Title: RPL13AD (Large ribosomal subunit protein uL13w) in Arabidopsis thaliana

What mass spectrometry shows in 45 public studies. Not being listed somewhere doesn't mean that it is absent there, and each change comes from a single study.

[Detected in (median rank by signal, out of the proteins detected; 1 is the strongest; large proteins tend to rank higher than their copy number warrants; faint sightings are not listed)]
* seed	#1100 of 7800 (1 study)
* embryo	#580 of 1900 (1 study)
* mature pollen	#1000 of 3700 (1 study)
* seedling (Arabidopsis thaliana with Actinacidiphila bryophytorum)	#940 of 2400 (1 study)
* shoot	#1500 of 5200 (4 studies, 1100 to 3000)
* seedling (Arabidopsis thaliana with Actinacidiphila cocklensis)	#1000 of 2400 (1 study)
* root	#1600 of 5700 (6 studies, 800 to 2800)
* cultured cells	#1600 of 5100 (2 studies, 1400 to 1700)
* rosette	#1400 of 3800 (3 studies, 720 to 1700)
* whole plant	#1700 of 4600 (5 studies, 1200 to 2900)
* dry seed	#1400 of 2800 (1 study)
* seedling	#1700 of 4100 (14 studies, middle half 1300 to 1800)
* leaf epidermis (Arabidopsis thaliana with Fusarium graminearum)	#1900 of 3600 (1 study)
* leaf	#1900 of 3200 (5 studies, 1200 to 2800)
* leaf epidermis	#2300 of 3700 (1 study)
* cell suspension culture	#3000 of 4800 (1 study)

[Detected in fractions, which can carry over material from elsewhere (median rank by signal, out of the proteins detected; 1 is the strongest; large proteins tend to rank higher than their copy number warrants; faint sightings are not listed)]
* seed, monosomes	#130 of 6300 (1 study)
* seed, polysomes	#640 of 5300 (1 study)
* inflorescence, nuclei-enriched extract	#700 of 3200 (1 study)

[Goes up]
* Arabidopsis thaliana suspension cell cultures | phosphate vs phosphate-starved | 1.9x (n=4)
* Arabidopsis thaliana suspension cell cultures | phosphite vs phosphate-starved | 1.7x (n=4)
* leaves of 5-week-old Arabidopsis thaliana Col-0 plants | 8 h high light vs normal light | 1.6x (n=4)
* shoots of Arabidopsis thaliana seedlings | 48 h phosphate resupply vs continued phosphate starvation | 1.7x (n=4)
* Arabidopsis thaliana Col-0 plants | nitrogen starvation vs control with nitrogen | 2.8x (n=4)
* Arabidopsis thaliana plants | nitrogen starvation vs control with nitrogen, in atg5 knockout | 2.7x (n=4)
* Arabidopsis thaliana plants | nitrogen starvation vs control with nitrogen, in atg7 knockout | 2.7x (n=4)
* Arabidopsis thaliana plants | nitrogen starvation vs control with nitrogen, in atg8 nine-gene mutant | 2.2x (n=4)

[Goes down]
* seeds of Arabidopsis thaliana accession Cvi-0 vs seeds of Arabidopsis thaliana accession Col-0 | Cvi-0 vs Col-0, imbibed seeds, monosomal fraction | 3.3x (n=3)
* seeds of Arabidopsis thaliana accession Cvi-0 vs seeds of Arabidopsis thaliana accession Col-0 | Cvi-0 vs Col-0, imbibed seeds, polysomal fraction | 3.5x (n=3)

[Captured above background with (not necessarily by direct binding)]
* anti-GFP pull-downs from nuclear extracts of induced inflorescences of Arabidopsis thaliana pSPL:SPL-GFP pAP1:AP1-GR ap1 cal plants at 9 days after induction vs nuclear extracts of induced inflorescences of Arabidopsis thaliana pSPL:SPL-GFP pAP1:AP1-GR ap1 cal plants at 9 days after induction | SPL-GFP anti-GFP pull-down vs input | 5.3x (n=4)
* oligo(dT) RNA interactome capture pull-downs from leaves of mature Arabidopsis thaliana Col-0 plants | UV crosslinked vs non-crosslinked oligo(dT) capture | 7.4x (n=4)
* immunoprecipitates from total extracts of Arabidopsis thaliana seedlings | RPL18 pull-down vs Col-0 control | quantified only in RPL18 IP (n=2)
* immunoprecipitates from mitochondria-enriched fractions of Arabidopsis thaliana seedlings | RPL18 pull-down vs Col-0 control | quantified only in RPL18 IP (n=2)